**Sus scrofa NUTF2, Nuclear transport factor 2 [A0A287A021]**

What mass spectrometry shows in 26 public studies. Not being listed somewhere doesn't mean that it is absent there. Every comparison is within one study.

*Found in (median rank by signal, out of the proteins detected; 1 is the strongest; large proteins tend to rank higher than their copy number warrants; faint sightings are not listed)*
  pancreas  rank 500 of 6500 (2 studies, 400 to 600)
  pancreatic ductal organoids  rank 640 of 8300 (1 study)
  skeletal muscle  rank 370 of 1900 (2 studies, 360 to 380)
  sperm  rank 420 of 1700 (1 study)
  fermented sausage (Sus scrofa with Lactococcus lactis)  rank 460 of 1900 (1 study)
  lung lower lobe  rank 630 of 3200 (1 study)
  lung upper lobe  rank 640 of 2900 (1 study)
  lung  rank 820 of 4600 (1 study)
  lung  rank 790 of 4200 (2 studies, 420 to 1200)
  heart left ventricle  rank 600 of 2400 (2 studies, 530 to 680)
  airway leukocytes  rank 610 of 2400 (1 study)
  liver  rank 1000 of 5600 (1 study)
  granulosa cells  rank 1100 of 4300 (1 study)
  artery  rank 790 of 2100 (1 study)
  longissimus dorsi muscle  rank 1200 of 5100 (1 study)
  sperm  rank 730 of 1500 (2 studies, 640 to 820)
  heart  rank 1100 of 2400 (1 study)
  heart  rank 860 of 1400 (1 study)
  peripheral blood mononuclear cells  rank 1300 of 2800 (1 study)
  breast  rank 1200 of 2200 (1 study)
  cerebral cortex  rank 1800 of 4600 (1 study)
  caudate nucleus  rank 2200 of 5100 (1 study)
  distal colon  rank 1700 of 3200 (1 study)
  proximal colon  rank 1800 of 3500 (1 study)
  stomach pylorus  rank 1700 of 3000 (1 study)
  endometrium  rank 2500 of 5100 (1 study)
  kidney  rank 2100 of 3300 (1 study)

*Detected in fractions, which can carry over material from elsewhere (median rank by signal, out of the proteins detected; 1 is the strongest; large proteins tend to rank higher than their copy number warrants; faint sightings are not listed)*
  seminal plasma, extracellular vesicles  rank 370 of 1700 (1 study)
  artery, decellularized extracellular matrix  rank 590 of 2400 (1 study)

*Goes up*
  longissimus dorsi muscle of large-body Lijiang pigs; 6 months vs 0 months old, large-body Lijiang pigs: 1.6× (n=3)
  longissimus dorsi muscle of small-body Lijiang pigs; 6 months vs 0 months old, small-body Lijiang pigs: 1.5× (n=3)

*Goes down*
  skeletal muscle (tibialis cranialis) of 3.5-month-old pigs; Duchenne muscular dystrophy model (DMD exon 52 deletion) vs wild type: 2.1× (n=3)